**Mycolicibacterium smegmatis MSMEG_6257 – Aspartokinase**

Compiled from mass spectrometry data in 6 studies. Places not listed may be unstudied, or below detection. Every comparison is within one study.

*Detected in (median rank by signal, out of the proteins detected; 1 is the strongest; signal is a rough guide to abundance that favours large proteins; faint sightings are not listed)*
cultured cells — #350 of 3100 (6 studies, 140 to 640)

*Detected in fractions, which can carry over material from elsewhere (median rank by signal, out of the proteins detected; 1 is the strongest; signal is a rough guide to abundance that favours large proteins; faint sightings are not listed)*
cultured cells, ribosomes — #470 of 3100 (1 study)

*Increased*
ΔaltRP deletion vs ΔaltRP complemented with the altRP operon, zinc-limited, in cell lysates of Mycolicibacterium smegmatis mc2155 cultured in Sauton's medium without zinc supplementation: 1.9-fold (n=5)

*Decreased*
altRP complement vs ΔaltRP mutant, both zinc-limited, in Mycolicibacterium smegmatis mc2155 altRP deletion mutant complemented with altRP in trans cultures vs Mycolicibacterium smegmatis mc2155 altRP operon deletion mutant cultures: 17-fold (n=3)